**Protein abundance in human MIA PaCa-2 pancreatic cancer cells (rows 1–231 of 2085)**

MIA PaCa-2 is a widely used, poorly differentiated human pancreatic carcinoma cell line. Cultured cells were lysed in urea, digested with trypsin and analysed by label-free mass spectrometry to estimate the amount of each protein in the whole-cell lysate.

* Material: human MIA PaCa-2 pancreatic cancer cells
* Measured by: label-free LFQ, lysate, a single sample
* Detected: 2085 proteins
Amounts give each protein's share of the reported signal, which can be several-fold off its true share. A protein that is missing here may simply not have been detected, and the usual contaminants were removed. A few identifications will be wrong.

Actin, cytoplasmic 2 (ACTG1): 5.6%; Keratin, type II cytoskeletal 8 (KRT8): 2.6%; Keratin, type I cytoskeletal 18 (KRT18): 2%; Heat shock protein HSP 90-alpha (HSP90AA1/HSP90AA5P/HSP90AA2P/…): 1.9%; Vimentin (VIM/PRPH/DES/…): 1.8%; Annexin A2 (ANXA2/ANXA2P2): 1.6%; Alpha-enolase (ENO1): 1.5%; Pyruvate kinase PKM (PKM/PKLR): 1.5%; Histone H2B type 2-E (H2BC21/H2BC11/H2BC3/…): 1.4%.
Elongation factor 1-alpha 1 (EEF1A1/EEF1A1P5): 1.3%; Peptidyl-prolyl cis-trans isomerase A (PPIA/PPIAL4F/PPIAL4C/…): 1.2%; Protein-glutamine gamma-glutamyltransferase 2 (TGM2/TGM5/TGM4): 1.2%; Tubulin alpha-1B chain (TUBA1B/TUBA4B): 1.2%; Heat shock cognate 71 kDa protein (HSPA8): 1.1%; Glyceraldehyde-3-phosphate dehydrogenase (GAPDH): 1.1%; Filamin-B (FLNB): 1.1%; Neuroblast differentiation-associated protein AHNAK (AHNAK/NRIP1): 1%; Tubulin beta-4B chain (TUBB4B): 1%.
Profilin-1 (PFN1): 0.93%; Alpha-actinin-4 (ACTN4/ACTN3): 0.86%; 60 kDa heat shock protein, mitochondrial (HSPD1): 0.85%; Cofilin-1 (CFL1): 0.83%; Plectin (PLEC): 0.81%; Annexin A1 (ANXA1): 0.73%; Elongation factor 2 (EEF2): 0.68%; Nucleolin (NCL): 0.68%; 14-3-3 protein epsilon (YWHAE): 0.67%.
Heterogeneous nuclear ribonucleoproteins A2/B1 (HNRNPA2B1): 0.65%; Nucleophosmin (NPM1): 0.63%; Fructose-bisphosphate aldolase A (ALDOA): 0.62%; Histone H2AX (H2AX): 0.59%; 14-3-3 protein zeta/delta (YWHAZ): 0.58%; L-lactate dehydrogenase A chain (LDHA/LDHAL6A): 0.57%; Heat shock protein HSP 90-beta (HSP90AB1/HSP90AB3P): 0.56%; Thymosin beta-4 (TMSB4X): 0.55%; Exportin-2 (CSE1L): 0.51%.
Heterogeneous nuclear ribonucleoprotein K (HNRNPK): 0.47%; Triosephosphate isomerase (TPI1): 0.45%; Peroxiredoxin-1 (PRDX1): 0.44%; Ezrin (EZR): 0.44%; Calmodulin-3 (CALM3/CALM2/CALM1/…): 0.44%; Filamin-A (FLNA): 0.42%; Prelamin-A/C (LMNA/SPATA1): 0.38%; Myosin-9 (MYH9/ACIN1/MYH7/…): 0.38%; Transitional endoplasmic reticulum ATPase (VCP): 0.36%.
Moesin (MSN): 0.36%; Endoplasmin (HSP90B1): 0.36%; Phosphoglycerate kinase 1 (PGK1): 0.33%; Stress-70 protein, mitochondrial (HSPA9): 0.33%; Annexin A3 (ANXA3): 0.32%; Heterogeneous nuclear ribonucleoprotein A1 (HNRNPA1): 0.32%; Tropomyosin alpha-3 chain (TPM3): 0.32%; Endoplasmic reticulum chaperone BiP (HSPA5): 0.3%; Transketolase (TKT): 0.29%.
Histone H2A type 1-D (H2AC7): 0.29%; Metallothionein-2 (MT2A/MT1G/MT1H/…): 0.28%; Histone H2B type 1-C/E/F/G/I (H2BC4/H2BC12/H2BC14/…): 0.27%; Eukaryotic initiation factor 4A-I (EIF4A1): 0.27%; Keratin, type II cytoskeletal 7 (KRT7): 0.27%; Cytoplasmic dynein 1 heavy chain 1 (DYNC1H1): 0.27%; Actin, aortic smooth muscle (ACTA2/ACTG2): 0.27%; Eukaryotic translation initiation factor 5A-1 (EIF5A/EIF5AL1/EIF5A2): 0.26%; Glutathione S-transferase P (GSTP1): 0.26%.
Elongation factor 1-gamma (EEF1G): 0.25%; 10 kDa heat shock protein, mitochondrial (HSPE1): 0.25%; Clathrin heavy chain 1 (CLTC): 0.25%; Heterogeneous nuclear ribonucleoprotein M (HNRNPM): 0.24%; Nucleoside diphosphate kinase B (NME2/NME2P1): 0.24%; Small ribosomal subunit protein RACK1 (RACK1): 0.23%; Thymosin beta-10 (TMSB10/TMSB4Y): 0.23%; Protein S100-A11 (S100A11): 0.22%; Stress-induced-phosphoprotein 1 (STIP1): 0.22%.
Peroxiredoxin-6 (PRDX6): 0.22%; Prothymosin alpha (PTMA): 0.22%; ATP synthase F(1) complex subunit beta, mitochondrial (ATP5F1B): 0.22%; ATP synthase F(1) complex subunit alpha, mitochondrial (ATP5F1A): 0.21%; GTP-binding nuclear protein Ran (RAN): 0.21%; Actin, cytoplasmic 1 (ACTB/ACTBL2/POTEKP): 0.21%; Heterogeneous nuclear ribonucleoproteins C1/C2 (HNRNPC): 0.21%; Calreticulin (CALR): 0.2%; Large ribosomal subunit protein uL4 (RPL4): 0.2%.
Galectin-1 (LGALS1): 0.2%; Malate dehydrogenase, mitochondrial (MDH2): 0.2%; Histone H4 (H4C1): 0.2%; Tubulin beta chain (TUBB/TUBB8B): 0.19%; Heterogeneous nuclear ribonucleoprotein U (HNRNPU): 0.19%; ADP/ATP translocase 3 (SLC25A6): 0.19%; T-complex protein 1 subunit beta (CCT2): 0.19%; Proliferation-associated protein 2G4 (PA2G4): 0.19%; Polypyrimidine tract-binding protein 1 (PTBP1): 0.19%.
Splicing factor, proline- and glutamine-rich (SFPQ): 0.18%; Heterogeneous nuclear ribonucleoprotein D0 (HNRNPD): 0.18%; Ubiquitin-like modifier-activating enzyme 1 (UBA1): 0.17%; Heat shock 70 kDa protein 1A (HSPA1A/HSPA1B): 0.17%; Coactosin-like protein (COTL1): 0.17%; Myoferlin (MYOF): 0.17%; Rab GDP dissociation inhibitor beta (GDI2): 0.17%; Small ribosomal subunit protein uS3 (RPS3): 0.17%; Polyadenylate-binding protein 1 (PABPC1/PABPC3/PABPC1L/…): 0.17%.
Heat shock protein 105 kDa (HSPH1): 0.17%; Leucine-rich PPR motif-containing protein, mitochondrial (LRPPRC): 0.17%; Large ribosomal subunit protein uL3 (RPL3/RPL3L): 0.16%; Fatty acid synthase (FASN): 0.16%; Protein S100-A6 (S100A6): 0.16%; Annexin A5 (ANXA5): 0.16%; Large ribosomal subunit protein eL6 (RPL6): 0.16%; Large ribosomal subunit protein P2 (RPLP2/RPLP1): 0.16%; Heterogeneous nuclear ribonucleoprotein Q (SYNCRIP): 0.15%.
Small ribosomal subunit protein eS8 (RPS8): 0.15%; Talin-1 (TLN1): 0.15%; Macrophage migration inhibitory factor (MIF): 0.15%; High mobility group protein B1 (HMGB1/HMGB1P1): 0.15%; Phosphoglycerate mutase 1 (PGAM1/PGAM2/PGAM4): 0.15%; T-complex protein 1 subunit zeta (CCT6A): 0.15%; Elongation factor 1-delta (EEF1D): 0.15%; T-complex protein 1 subunit theta (CCT8): 0.15%; DNA-dependent protein kinase catalytic subunit (PRKDC): 0.15%.
Proliferating cell nuclear antigen (PCNA): 0.15%; Small ribosomal subunit protein eS1 (RPS3A): 0.15%; Protein disulfide-isomerase A3 (PDIA3): 0.15%; Alpha-actinin-1 (ACTN1/ACTN2): 0.15%; Heterogeneous nuclear ribonucleoprotein H (HNRNPH1): 0.14%; Filamin-C (FLNC): 0.14%; Parkinson disease protein 7 (PARK7): 0.14%; Chloride intracellular channel protein 1 (CLIC1): 0.14%; Protein disulfide-isomerase (P4HB): 0.14%.
Threonine--tRNA ligase 1, cytoplasmic (TARS1/TARS3): 0.14%; Large ribosomal subunit protein eL8 (RPL7A): 0.14%; Thioredoxin (TXN): 0.14%; T-complex protein 1 subunit delta (CCT4): 0.14%; Small ribosomal subunit protein uS2 (RPSA): 0.14%; Neutral alpha-glucosidase AB (GANAB): 0.14%; Elongation factor Tu, mitochondrial (TUFM): 0.14%; T-complex protein 1 subunit eta (CCT7): 0.14%; Protein SET (SET): 0.14%.
Vinculin (VCL): 0.13%; UDP-N-acetylhexosamine pyrophosphorylase (UAP1): 0.13%; Large ribosomal subunit protein uL30 (RPL7): 0.13%; Small ribosomal subunit protein uS5 (RPS2): 0.13%; Small ribosomal subunit protein eS7 (RPS7): 0.13%; X-ray repair cross-complementing protein 5 (XRCC5): 0.13%; T-complex protein 1 subunit epsilon (CCT5): 0.13%; Prolyl endopeptidase (PREP): 0.13%; Stathmin (STMN1/STMN4/SREBF1): 0.13%.
Adenylyl cyclase-associated protein 1 (CAP1): 0.13%; Caveolae-associated protein 1 (CAVIN1): 0.13%; Heat shock 70 kDa protein 4 (HSPA4): 0.13%; Glucose-6-phosphate isomerase (GPI/SIX5): 0.13%; Activator of 90 kDa heat shock protein ATPase homolog 1 (AHSA1): 0.12%; C-1-tetrahydrofolate synthase, cytoplasmic (MTHFD1): 0.12%; Ras GTPase-activating-like protein IQGAP1 (IQGAP1): 0.12%; Probable ATP-dependent RNA helicase DDX5 (DDX5): 0.12%; Heterogeneous nuclear ribonucleoprotein L (HNRNPL): 0.12%.
Prohibitin 1 (PHB1): 0.12%; Large ribosomal subunit protein uL11 (RPL12): 0.12%; Small ribosomal subunit protein eS12 (RPS12): 0.12%; Small ribosomal subunit protein eS4, X isoform (RPS4X): 0.12%; Adenosylhomocysteinase (AHCY): 0.12%; Alanine--tRNA ligase, cytoplasmic (AARS1): 0.12%; Histone H3.3 (H3-3A): 0.12%; T-complex protein 1 subunit alpha (TCP1): 0.12%; Large ribosomal subunit protein uL10 (RPLP0/RPLP0P6): 0.12%.
14-3-3 protein beta/alpha (YWHAB): 0.11%; Myosin light polypeptide 6 (MYL6): 0.11%; Small ribosomal subunit protein uS4 (RPS9): 0.11%; Transaldolase (TALDO1): 0.11%; Bifunctional phosphoribosylaminoimidazole carboxylase/phosphoribosylaminoimidazole succinocarboxamide synthetase (PAICS): 0.11%; Non-selective voltage-gated ion channel VDAC1 (VDAC1): 0.11%; T-complex protein 1 subunit gamma (CCT3): 0.11%; Spliceosome RNA helicase DDX39B (DDX39B): 0.11%; Annexin A6 (ANXA6): 0.11%.
ATP-dependent RNA helicase A (DHX9): 0.11%; Fatty acid-binding protein 5 (FABP5/FABP5P3): 0.11%; 26S proteasome non-ATPase regulatory subunit 2 (PSMD2): 0.11%; Heterogeneous nuclear ribonucleoprotein F (HNRNPF): 0.11%; Poly(rC)-binding protein 2 (PCBP2): 0.11%; Matrin-3 (MATR3): 0.1%; Ribonuclease inhibitor (RNH1): 0.1%; Large ribosomal subunit protein uL18 (RPL5): 0.1%; Importin subunit beta-1 (KPNB1): 0.1%.
Heterogeneous nuclear ribonucleoprotein A3 (HNRNPA3): 0.1%; LIM and SH3 domain protein 1 (LASP1): 0.099%; Lamin-B1 (LMNB1): 0.098%; Phosphoserine aminotransferase (PSAT1): 0.098%; Peptidyl-prolyl cis-trans isomerase FKBP4 (FKBP4): 0.096%; Small ribosomal subunit protein uS7 (RPS5): 0.094%; Glycine--tRNA ligase (GARS1): 0.094%; Large ribosomal subunit protein uL2 (RPL8): 0.094%; Ran-specific GTPase-activating protein (RANBP1/PKIB): 0.094%.
Bifunctional purine biosynthesis protein ATIC (ATIC): 0.094%; ATP-dependent 6-phosphofructokinase, platelet type (PFKP): 0.094%; X-ray repair cross-complementing protein 6 (XRCC6): 0.093%; Rho GDP-dissociation inhibitor 1 (ARHGDIA): 0.093%; Small ribosomal subunit protein uS13 (RPS18): 0.091%; Prosaposin (PSAP): 0.091%; Serine hydroxymethyltransferase, mitochondrial (SHMT2): 0.09%; Protein disulfide-isomerase A6 (PDIA6): 0.09%; WD repeat-containing protein 1 (WDR1): 0.09%.
Spectrin alpha chain, non-erythrocytic 1 (SPTAN1): 0.09%; Transgelin-2 (TAGLN2): 0.089%; Glycogen phosphorylase, brain form (PYGB): 0.089%; Phosphatidylethanolamine-binding protein 1 (PEBP1): 0.088%; Calpain-2 catalytic subunit (CAPN2/CAPN9): 0.088%; Prostaglandin E synthase 3 (PTGES3): 0.088%; Src substrate cortactin (CTTN): 0.086%; 116 kDa U5 small nuclear ribonucleoprotein component (EFTUD2): 0.086%; Importin-5 (IPO5/RANBP6): 0.086%.
14-3-3 protein theta (YWHAQ): 0.085%; Caveolin-1 (CAV1/CAV3): 0.085%; Large ribosomal subunit protein P1 (RPLP1): 0.084%; 14-3-3 protein gamma (YWHAG): 0.084%; Large ribosomal subunit protein eL13 (RPL13): 0.083%; Non-POU domain-containing octamer-binding protein (NONO): 0.083%; Bifunctional glutamate/proline--tRNA ligase (EPRS1): 0.083%; Histone H1.4 (H1-4): 0.083%; Glutamate dehydrogenase 1, mitochondrial (GLUD1/GLUD2): 0.082%.
CD166 antigen (ALCAM): 0.082%; ADP/ATP translocase 2 (SLC25A5): 0.082%; Aspartate aminotransferase, mitochondrial (GOT2): 0.081%; Glucosidase 2 subunit beta (PRKCSH): 0.079%; Serine/arginine-rich splicing factor 1 (SRSF1): 0.077%; Small ribosomal subunit protein eS19 (RPS19): 0.077%; Neprilysin (MME): 0.077%; RNA-binding motif protein, X chromosome (RBMX/RBMXL2/RCOR2/…): 0.077%; Far upstream element-binding protein 2 (KHSRP): 0.077%.
Staphylococcal nuclease domain-containing protein 1 (SND1): 0.076%; EH domain-containing protein 1 (EHD1): 0.076%; Small ribosomal subunit protein eS6 (RPS6): 0.076%; Interleukin enhancer-binding factor 3 (ILF3): 0.076%; Y-box-binding protein 1 (YBX1): 0.075%; Small ribosomal subunit protein uS17 (RPS11): 0.075%.

Keratins 8 and 18, vimentin and transglutaminase 2 all rank among the most abundant proteins, together with the usual actin, glycolytic enzymes and chaperones. Nestin is detected at lower levels.